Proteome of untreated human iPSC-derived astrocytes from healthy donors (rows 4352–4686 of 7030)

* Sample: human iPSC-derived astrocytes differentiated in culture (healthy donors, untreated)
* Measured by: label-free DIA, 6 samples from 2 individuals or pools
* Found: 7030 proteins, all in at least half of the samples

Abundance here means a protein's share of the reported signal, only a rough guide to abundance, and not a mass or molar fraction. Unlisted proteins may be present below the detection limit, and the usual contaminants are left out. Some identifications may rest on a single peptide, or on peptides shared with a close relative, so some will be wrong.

Rank	Gene name	Abundance (ppm)	Seen in
4352	ARMC6	20	6/6
4353	ARAP1	20	6/6
4354	AMN1	20	6/6
4355	SCARF2	20	6/6
4356	IKBKE/TBK1	20	6/6
4357	SMN1	20	6/6
4358	PFDN6	20	6/6
4359	PTGR2	20	6/6
4360	CNPY4	20	6/6
4361	NDUFAF7	20	6/6
4362	EFR3A	20	6/6
4363	PTGR3	20	6/6
4364	TVP23B	20	6/6
4365	PPIP5K2/PPIP5K1	20	6/6
4366	GLYR1	20	6/6
4367	SCRN2	20	6/6
4368	TBCEL	20	6/6
4369	UPF3B	20	6/6
4370	STARD3	20	6/6
4371	MTRES1	20	6/6
4372	ALKBH5	20	6/6
4373	USP13	20	6/6
4374	EFNB1	20	6/6
4375	DPF2	20	6/6
4376	NDUFS6	20	6/6
4377	SHROOM1	20	4/6
4378	TRMT1L	20	6/6
4379	ARHGEF17	20	6/6
4380	MOB2	20	6/6
4381	ARID1B	20	6/6
4382	MTG1	20	6/6
4383	MACO1	20	6/6
4384	CYP20A1	20	6/6
4385	EPB41L1	20	6/6
4386	N4BP1	20	6/6
4387	NCOA7	20	6/6
4388	PHKA2	20	6/6
4389	RIOK3	20	6/6
4390	PSD3	20	5/6
4391	SCAF1	20	6/6
4392	DNAJC1	20	6/6
4393	NSRP1	20	6/6
4394	SERPINA10	20	6/6
4395	ARMC1	20	6/6
4396	PIP4P1	20	5/6
4397	PSTPIP2	20	6/6
4398	OSBPL10	20	6/6
4399	FRMD6	20	6/6
4400	HELZ	20	6/6
4401	LTBP4	20	4/6
4402	TMEM68	20	6/6
4403	IKBKG	20	4/6
4404	PPP1R8	20	6/6
4405	ZFYVE26	20	6/6
4406	FBN2	20	6/6
4407	MAP3K11	20	6/6
4408	CDC40	20	6/6
4409	TMEM70	20	6/6
4410	STX8	20	6/6
4411	ATRN	20	6/6
4412	NFKBIB	20	4/6
4413	FAM184A	20	6/6
4414	GUF1	20	6/6
4415	DERA	20	6/6
4416	SLC30A6	20	6/6
4417	CHUK	20	6/6
4418	TEP1	20	5/6
4419	RANBP9	20	6/6
4420	DNMT1	20	6/6
4421	RPH3AL	20	6/6
4422	MAD1L1	20	6/6
4423	MAPKAPK3	20	6/6
4424	SMC2	20	6/6
4425	FRG1	20	6/6
4426	SGPP1	20	6/6
4427	PHF10	20	5/6
4428	TMEM87A	20	6/6
4429	XAB2	20	6/6
4430	STARD13	20	6/6
4431	PIK3R2/PIK3R1	20	6/6
4432	CROCC	20	6/6
4433	ITM2B	20	6/6
4434	IGDCC4	20	5/6
4435	HDHD2	19	6/6
4436	SIN3A	19	6/6
4437	CHST14	19	6/6
4438	SLC7A1	19	5/6
4439	CLCN3	19	6/6
4440	ZFYVE16	19	6/6
4441	GTF3C2	19	6/6
4442	FGF16	19	5/6
4443	SDR39U1	19	6/6
4444	TRADD	19	6/6
4445	PNKP	19	6/6
4446	SUGCT	19	6/6
4447	CHSY1	19	6/6
4448	MAIP1	19	6/6
4449	THADA	19	5/6
4450	GGA1	19	6/6
4451	LRCH3	19	6/6
4452	XYLT2	19	6/6
4453	MFSD10	19	6/6
4454	ARHGEF28	19	6/6
4455	CDR2L	19	5/6
4456	TTF1	19	6/6
4457	NUDT4B/NUDT4	19	6/6
4458	INPP5F	19	6/6
4459	JMJD6	19	6/6
4460	NUDT19	19	6/6
4461	PYCR3	19	6/6
4462	TBC1D10A	19	6/6
4463	AFF4	19	6/6
4464	CALB1	19	4/6
4465	ABL1	19	6/6
4466	HSPA12A	19	6/6
4467	METTL14	19	6/6
4468	POLR1B	19	6/6
4469	IRF9	19	6/6
4470	ENG	19	3/6
4471	HECTD3	19	6/6
4472	MMP12	19	3/6
4473	GLRX	19	4/6
4474	PTPRM/PTPRK	19	6/6
4475	MNAT1	19	4/6
4476	UQCRB	19	6/6
4477	SHFL	19	6/6
4478	CNOT10	19	6/6
4479	PTRHD1	19	4/6
4480	TMED8	19	6/6
4481	ZCCHC17	19	6/6
4482	TFCP2/UBP1	19	6/6
4483	LDB1	19	6/6
4484	MAN2C1	19	6/6
4485	RCL1	19	6/6
4486	PDE4DIP	19	6/6
4487	PDF	19	5/6
4488	TRIM27	19	5/6
4489	GLTP	19	5/6
4490	TTC5	19	6/6
4491	CDK17	19	6/6
4492	SAP130	19	6/6
4493	IPO13	19	6/6
4494	NOP53	19	6/6
4495	NOL11	19	6/6
4496	OTULIN	19	6/6
4497	EVI5	19	6/6
4498	YTHDF1	19	6/6
4499	DHFR	19	4/6
4500	UFC1	19	6/6
4501	CTH	19	6/6
4502	ILKAP	19	6/6
4503	MACROD1	19	5/6
4504	SLC25A16	19	5/6
4505	CDK2	19	6/6
4506	ACYP2	19	6/6
4507	CRELD2	19	6/6
4508	WNT5B	19	6/6
4509	AKAP8	19	6/6
4510	OSBPL5	19	6/6
4511	INTS10	19	6/6
4512	AP1S2	19	6/6
4513	RBM19	19	6/6
4514	NCOR2	19	6/6
4515	BET1	19	6/6
4516	GBA2	19	5/6
4517	RAB3A	19	6/6
4518	ENSA	19	5/6
4519	USP34	19	6/6
4520	CHD1/CHD2	19	6/6
4521	GPATCH8	19	6/6
4522	NDUFA2	19	6/6
4523	WDHD1	19	5/6
4524	DIAPH2	19	6/6
4525	MMP2	19	6/6
4526	FDX1	19	6/6
4527	MYO9A/MYO9B	18	6/6
4528	WDR59	18	6/6
4529	FRMD4A	18	6/6
4530	SPAG7	18	6/6
4531	PPP2R5A	18	6/6
4532	SF3B4	18	5/6
4533	ZC3H13	18	6/6
4534	ALG11	18	6/6
4535	MFN1	18	6/6
4536	PFKFB4	18	6/6
4537	MECR	18	6/6
4538	TMEM231	18	6/6
4539	ENPP1	18	6/6
4540	NRCAM	18	6/6
4541	CWC22	18	6/6
4542	NME7	18	6/6
4543	RALBP1	18	6/6
4544	HS1BP3	18	6/6
4545	PHC2	18	5/6
4546	FASTKD2	18	6/6
4547	ATF7IP	18	6/6
4548	XPC	18	6/6
4549	LIN7C	18	6/6
4550	TMEM131	18	6/6
4551	RWDD4	18	6/6
4552	SDHC	18	5/6
4553	VPS25	18	6/6
4554	ATP11C	18	6/6
4555	S100A8	18	6/6
4556	AUH	18	6/6
4557	ZNF668	18	6/6
4558	EHD3	18	6/6
4559	IRF2BPL	18	6/6
4560	TRAF6	18	6/6
4561	LYZ	18	6/6
4562	ABRACL	18	6/6
4563	IRAK4	18	4/6
4564	ERBB2	18	6/6
4565	MAN2A2/MAN2A1	18	5/6
4566	MMTAG2	18	6/6
4567	RAB24	18	6/6
4568	UTP20	18	6/6
4569	GPD1L	18	5/6
4570	MRPL10	18	6/6
4571	LRRC1	18	5/6
4572	RASA2	18	6/6
4573	MED1	18	6/6
4574	MMAA	18	6/6
4575	TBC1D13	18	6/6
4576	NEMP1	18	6/6
4577	USP4	18	6/6
4578	RINT1	18	6/6
4579	SMARCAD1	18	6/6
4580	SASH1	18	6/6
4581	UBR2	18	6/6
4582	STX17	18	6/6
4583	UNC13B	18	6/6
4584	ISCA2	18	6/6
4585	CCNT1	18	6/6
4586	CMTM3	18	6/6
4587	CRYBG3	18	6/6
4588	RBM26/RBM27	18	6/6
4589	TTL	18	6/6
4590	TCAF2	18	6/6
4591	TSC22D1	18	6/6
4592	GATAD2B	18	6/6
4593	MOSPD2	18	6/6
4594	GOLPH3	18	6/6
4595	NOL8	18	6/6
4596	SERINC3	18	3/6
4597	PEF1	18	6/6
4598	SMAD5	18	6/6
4599	GALNT4	18	6/6
4600	SEC22A	18	6/6
4601	CPSF4	18	6/6
4602	CTSS	18	6/6
4603	RB1	18	6/6
4604	ARMH3	18	6/6
4605	AMOTL1	18	5/6
4606	SYNJ2BP	18	6/6
4607	PPIL2	18	6/6
4608	B3GALT6	18	6/6
4609	ACVR1	18	6/6
4610	TRAPPC13	18	6/6
4611	SPAST	18	6/6
4612	NUB1	18	6/6
4613	PLD2/PLD1	18	5/6
4614	SCAF8	18	6/6
4615	KCTD21	18	6/6
4616	TRAPPC1	18	6/6
4617	TIMM13	18	6/6
4618	WAPL	18	6/6
4619	DDX52	18	6/6
4620	PALMD	18	5/6
4621	TNRC18	18	6/6
4622	PLEKHF1	18	6/6
4623	TP53BP2	18	6/6
4624	EMC10	17	6/6
4625	PDGFC	17	4/6
4626	TGFBRAP1	17	6/6
4627	MCUB	17	6/6
4628	COLEC12	17	6/6
4629	LRCH1	17	5/6
4630	CBLB	17	5/6
4631	NBEAL1	17	6/6
4632	TRMT6	17	6/6
4633	GLCCI1	17	5/6
4634	NFIC	17	6/6
4635	TAF7	17	6/6
4636	STX16	17	6/6
4637	DIP2A	17	6/6
4638	C5orf24	17	5/6
4639	REXO4	17	6/6
4640	SLC8A1	17	5/6
4641	RNF14	17	6/6
4642	MPP2	17	6/6
4643	FAM20B	17	6/6
4644	LAPTM4A	17	6/6
4645	WTAP	17	6/6
4646	LGMN	17	6/6
4647	TACC2	17	6/6
4648	ALDH5A1	17	6/6
4649	GPALPP1	17	6/6
4650	TEC	17	6/6
4651	ABCB10	17	6/6
4652	ITPR2/ITPR3/ITPR1	17	6/6
4653	PARL	17	6/6
4654	SLC49A4	17	6/6
4655	PEX14	17	6/6
4656	LIFR	17	5/6
4657	VPS50	17	6/6
4658	EXOSC6	17	6/6
4659	PRKAB1	17	6/6
4660	PXDC1	17	6/6
4661	DDB2	17	6/6
4662	ZMYND8	17	6/6
4663	ATG12	17	5/6
4664	TIMMDC1	17	6/6
4665	EP300/CREBBP	17	6/6
4666	HLCS	17	6/6
4667	AFG2A	17	6/6
4668	RBCK1	17	6/6
4669	MGME1	17	6/6
4670	IRAK1	17	6/6
4671	HLTF	17	6/6
4672	SNTB1	17	5/6
4673	NAB2	17	6/6
4674	MAPK12	17	6/6
4675	CDKAL1	17	5/6
4676	USE1	17	6/6
4677	BPTF	17	6/6
4678	EVA1A	17	6/6
4679	SESN3	17	5/6
4680	CDH13	17	4/6
4681	S100A9	17	6/6
4682	FBXW8	17	6/6
4683	ABCC4	17	6/6
4684	RPF1	17	6/6
4685	EHMT1	17	6/6
4686	OTUD7B	17	6/6